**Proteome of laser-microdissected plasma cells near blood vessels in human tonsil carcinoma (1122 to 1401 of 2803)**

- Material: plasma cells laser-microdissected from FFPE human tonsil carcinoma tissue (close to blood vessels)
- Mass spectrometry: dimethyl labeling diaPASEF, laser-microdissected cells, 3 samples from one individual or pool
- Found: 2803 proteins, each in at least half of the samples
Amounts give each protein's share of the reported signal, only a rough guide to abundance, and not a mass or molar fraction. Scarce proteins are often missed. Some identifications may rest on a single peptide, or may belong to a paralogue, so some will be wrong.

| rank | gene name | amount (%) |
| --- | --- | --- |
| 1122 | IMPDH2 | 0.025 |
| 1123 | UBE2M | 0.025 |
| 1124 | MICAL1 | 0.025 |
| 1125 | APBB1IP | 0.025 |
| 1126 | DDX27 | 0.025 |
| 1127 | FLII | 0.025 |
| 1128 | RBM3 | 0.025 |
| 1129 | RAE1 | 0.025 |
| 1130 | PSMC2 | 0.025 |
| 1131 | ARPC5L | 0.025 |
| 1132 | PSMD11 | 0.025 |
| 1133 | MMP9 | 0.025 |
| 1134 | DNAJC8 | 0.025 |
| 1135 | PLIN3 | 0.025 |
| 1136 | SQSTM1 | 0.025 |
| 1137 | SF1 | 0.025 |
| 1138 | TSN | 0.025 |
| 1139 | COL4A1 | 0.025 |
| 1140 | TIGAR | 0.025 |
| 1141 | UGDH | 0.025 |
| 1142 | RAB5A | 0.025 |
| 1143 | ANXA4 | 0.025 |
| 1144 | GET3 | 0.025 |
| 1145 | GGA2 | 0.025 |
| 1146 | MAN2A1 | 0.025 |
| 1147 | NLE1 | 0.025 |
| 1148 | TTR | 0.025 |
| 1149 | EGFR | 0.025 |
| 1150 | ATG9A | 0.025 |
| 1151 | DMAP1 | 0.025 |
| 1152 | PDS5B | 0.025 |
| 1153 | CPT2 | 0.025 |
| 1154 | ARAP1 | 0.025 |
| 1155 | HNRNPA0 | 0.025 |
| 1156 | NUP155 | 0.025 |
| 1157 | MYL1 | 0.025 |
| 1158 | GLRX | 0.025 |
| 1159 | RIC8A | 0.025 |
| 1160 | TRIM25 | 0.025 |
| 1161 | C4A | 0.025 |
| 1162 | NNMT | 0.025 |
| 1163 | PRPF8 | 0.025 |
| 1164 | VPS4B | 0.025 |
| 1165 | ANXA3 | 0.024 |
| 1166 | NAMPT | 0.024 |
| 1167 | MSH2 | 0.024 |
| 1168 | UQCRFS1 | 0.024 |
| 1169 | UBE2I | 0.024 |
| 1170 | SCARB2 | 0.024 |
| 1171 | RAC1 | 0.024 |
| 1172 | S100A9 | 0.024 |
| 1173 | CGGBP1 | 0.024 |
| 1174 | LRRFIP1 | 0.024 |
| 1175 | FNTA | 0.024 |
| 1176 | RUVBL2 | 0.024 |
| 1177 | PMPCA | 0.024 |
| 1178 | ABHD11 | 0.024 |
| 1179 | VPS35 | 0.024 |
| 1180 | MET | 0.024 |
| 1181 | CCT4 | 0.024 |
| 1182 | DSTN | 0.024 |
| 1183 | NOMO1 | 0.024 |
| 1184 | TMBIM6 | 0.024 |
| 1185 | SEL1L | 0.024 |
| 1186 | FKBP8 | 0.024 |
| 1187 | PDHX | 0.024 |
| 1188 | ALDH6A1 | 0.024 |
| 1189 | CSTF3 | 0.024 |
| 1190 | SLC25A6 | 0.024 |
| 1191 | PTPRF | 0.024 |
| 1192 | TOR1AIP1 | 0.024 |
| 1193 | RNPEP | 0.024 |
| 1194 | ATP5PF | 0.024 |
| 1195 | HSPA4L | 0.024 |
| 1196 | ABCF1 | 0.024 |
| 1197 | SLC1A5 | 0.024 |
| 1198 | NECTIN4 | 0.024 |
| 1199 | EXOC1 | 0.024 |
| 1200 | ACAD8 | 0.024 |
| 1201 | RAB8A | 0.024 |
| 1202 | PPIH | 0.024 |
| 1203 | PTRHD1 | 0.024 |
| 1204 | VAT1 | 0.024 |
| 1205 | CRYBG1 | 0.024 |
| 1206 | NUP93 | 0.024 |
| 1207 | UGGT1 | 0.024 |
| 1208 | PRAF2 | 0.024 |
| 1209 | PLGRKT | 0.024 |
| 1210 | LAMB2 | 0.024 |
| 1211 | NUP210 | 0.024 |
| 1212 | SNRPA1 | 0.024 |
| 1213 | MAPK14 | 0.024 |
| 1214 | PPP3R1 | 0.024 |
| 1215 | HNRNPA3 | 0.024 |
| 1216 | TM9SF2 | 0.024 |
| 1217 | TPD52 | 0.024 |
| 1218 | ATG3 | 0.024 |
| 1219 | CBX3 | 0.024 |
| 1220 | UGP2 | 0.024 |
| 1221 | DPP3 | 0.023 |
| 1222 | H1-2 | 0.023 |
| 1223 | ACIN1 | 0.023 |
| 1224 | VAPB | 0.023 |
| 1225 | MMAB | 0.023 |
| 1226 | CTSH | 0.023 |
| 1227 | SYPL1 | 0.023 |
| 1228 | RBM42 | 0.023 |
| 1229 | PEX16 | 0.023 |
| 1230 | EPHX1 | 0.023 |
| 1231 | PCYT1A | 0.023 |
| 1232 | SPAG9 | 0.023 |
| 1233 | PIP4K2C | 0.023 |
| 1234 | BCKDK | 0.023 |
| 1235 | APOA4 | 0.023 |
| 1236 | SERBP1 | 0.023 |
| 1237 | INTS13 | 0.023 |
| 1238 | SCP2 | 0.023 |
| 1239 | SDR16C5 | 0.023 |
| 1240 | KRT15 | 0.023 |
| 1241 | LAMB1 | 0.023 |
| 1242 | NUMA1 | 0.023 |
| 1243 | GALK1 | 0.023 |
| 1244 | EPS15 | 0.023 |
| 1245 | LGALS3BP | 0.023 |
| 1246 | PSMC4 | 0.023 |
| 1247 | ATP6V1E1 | 0.023 |
| 1248 | SEC24D | 0.023 |
| 1249 | FLNB | 0.023 |
| 1250 | PSMB4 | 0.023 |
| 1251 | CSDE1 | 0.023 |
| 1252 | PCCB | 0.023 |
| 1253 | BUD13 | 0.023 |
| 1254 | QARS1 | 0.023 |
| 1255 | TOP2A | 0.023 |
| 1256 | SNRPD3 | 0.023 |
| 1257 | ARHGAP1 | 0.023 |
| 1258 | ENOPH1 | 0.023 |
| 1259 | CLDN1 | 0.023 |
| 1260 | MT-ND5 | 0.023 |
| 1261 | POLR2E | 0.023 |
| 1262 | PPP1R7 | 0.023 |
| 1263 | DBNL | 0.023 |
| 1264 | KNG1 | 0.023 |
| 1265 | LYPLA1 | 0.023 |
| 1266 | NIPBL | 0.023 |
| 1267 | YIPF6 | 0.023 |
| 1268 | NIBAN1 | 0.023 |
| 1269 | GGCT | 0.023 |
| 1270 | KCTD16/KCTD8 | 0.023 |
| 1271 | GGH | 0.023 |
| 1272 | LSM7 | 0.023 |
| 1273 | NCSTN | 0.023 |
| 1274 | MAP2K1 | 0.023 |
| 1275 | STK24 | 0.023 |
| 1276 | ATP2A3 | 0.023 |
| 1277 | ENTPD1 | 0.023 |
| 1278 | MYO6 | 0.023 |
| 1279 | MYH10 | 0.023 |
| 1280 | TMX1 | 0.022 |
| 1281 | PRPF40A | 0.022 |
| 1282 | MARCKSL1 | 0.022 |
| 1283 | TP53RK | 0.022 |
| 1284 | SMAP2 | 0.022 |
| 1285 | SERPINB3 | 0.022 |
| 1286 | CAT | 0.022 |
| 1287 | TRIM29 | 0.022 |
| 1288 | DIAPH1 | 0.022 |
| 1289 | TMEM214 | 0.022 |
| 1290 | IPO5 | 0.022 |
| 1291 | MRTO4 | 0.022 |
| 1292 | AGRN | 0.022 |
| 1293 | SNRPB/SNRPN | 0.022 |
| 1294 | NUDT5 | 0.022 |
| 1295 | ARPC1B | 0.022 |
| 1296 | NDUFV2 | 0.022 |
| 1297 | COMMD3 | 0.022 |
| 1298 | H1-0 | 0.022 |
| 1299 | NSL1 | 0.022 |
| 1300 | FAM3C | 0.022 |
| 1301 | TP53I3 | 0.022 |
| 1302 | SHMT1 | 0.022 |
| 1303 | PURA | 0.022 |
| 1304 | IARS2 | 0.022 |
| 1305 | S100A7 | 0.022 |
| 1306 | SWAP70 | 0.022 |
| 1307 | SPTBN1 | 0.022 |
| 1308 | NDUFS3 | 0.022 |
| 1309 | EMC7 | 0.022 |
| 1310 | NUP205 | 0.022 |
| 1311 | ADD3 | 0.022 |
| 1312 | MAP4K2 | 0.022 |
| 1313 | GRPEL1 | 0.022 |
| 1314 | MAN2B1 | 0.022 |
| 1315 | DDX21 | 0.022 |
| 1316 | S100A2 | 0.022 |
| 1317 | DEK | 0.022 |
| 1318 | DARS1 | 0.022 |
| 1319 | THY1 | 0.022 |
| 1320 | PDGFRB | 0.022 |
| 1321 | ARSA | 0.022 |
| 1322 | DDX42 | 0.022 |
| 1323 | PLXNB2 | 0.022 |
| 1324 | CHCHD3 | 0.022 |
| 1325 | DOCK8 | 0.022 |
| 1326 | GGT5 | 0.022 |
| 1327 | PSMC3 | 0.022 |
| 1328 | STIP1 | 0.022 |
| 1329 | NAB1 | 0.022 |
| 1330 | HPS6 | 0.022 |
| 1331 | SERPINB2 | 0.022 |
| 1332 | IRGQ | 0.022 |
| 1333 | MAPK3 | 0.022 |
| 1334 | RPL4 | 0.022 |
| 1335 | EXOSC5 | 0.022 |
| 1336 | VWA1 | 0.022 |
| 1337 | NDUFA11 | 0.022 |
| 1338 | ACTR1B | 0.022 |
| 1339 | SEC61A1 | 0.022 |
| 1340 | RBM22 | 0.022 |
| 1341 | EIF4G2 | 0.022 |
| 1342 | ACBD3 | 0.022 |
| 1343 | SCRIB | 0.022 |
| 1344 | AGK | 0.022 |
| 1345 | SF3B4 | 0.022 |
| 1346 | RNF130 | 0.022 |
| 1347 | DDB2 | 0.022 |
| 1348 | HLA-DRA | 0.022 |
| 1349 | RAB11B | 0.022 |
| 1350 | GAK | 0.022 |
| 1351 | CLTB | 0.022 |
| 1352 | NOP2 | 0.022 |
| 1353 | WDFY1 | 0.022 |
| 1354 | HTATIP2 | 0.022 |
| 1355 | EPHX2 | 0.022 |
| 1356 | SCAMP3 | 0.022 |
| 1357 | KPNA3 | 0.022 |
| 1358 | USP15 | 0.022 |
| 1359 | DDX19A | 0.021 |
| 1360 | BOLA2 | 0.021 |
| 1361 | RNASEH2C | 0.021 |
| 1362 | SPTAN1 | 0.021 |
| 1363 | MRPS31 | 0.021 |
| 1364 | AP1B1 | 0.021 |
| 1365 | TMED4 | 0.021 |
| 1366 | SRRT | 0.021 |
| 1367 | PPA2 | 0.021 |
| 1368 | NID2 | 0.021 |
| 1369 | AP1G1 | 0.021 |
| 1370 | CCAR1 | 0.021 |
| 1371 | PFDN1 | 0.021 |
| 1372 | THBS1 | 0.021 |
| 1373 | TMEM43 | 0.021 |
| 1374 | DHRS7 | 0.021 |
| 1375 | HIP1R | 0.021 |
| 1376 | ZYX | 0.021 |
| 1377 | EFHD2 | 0.021 |
| 1378 | EIF1AY/EIF1AX | 0.021 |
| 1379 | FKBP4 | 0.021 |
| 1380 | TM7SF2 | 0.021 |
| 1381 | PPCS | 0.021 |
| 1382 | TMCO1 | 0.021 |
| 1383 | ITGA6 | 0.021 |
| 1384 | WDR44 | 0.021 |
| 1385 | NDUFA10 | 0.021 |
| 1386 | PAWR | 0.021 |
| 1387 | ACSS1 | 0.021 |
| 1388 | TSC2 | 0.021 |
| 1389 | NAA15 | 0.021 |
| 1390 | MNDA | 0.021 |
| 1391 | HNRNPLL | 0.021 |
| 1392 | GOLT1B | 0.021 |
| 1393 | SF3B1 | 0.021 |
| 1394 | AARS2 | 0.021 |
| 1395 | ITCH | 0.021 |
| 1396 | TINAGL1 | 0.021 |
| 1397 | DPYSL3 | 0.021 |
| 1398 | UCHL1 | 0.021 |
| 1399 | PRMT1 | 0.021 |
| 1400 | UPF1 | 0.021 |
| 1401 | BPNT1 | 0.021 |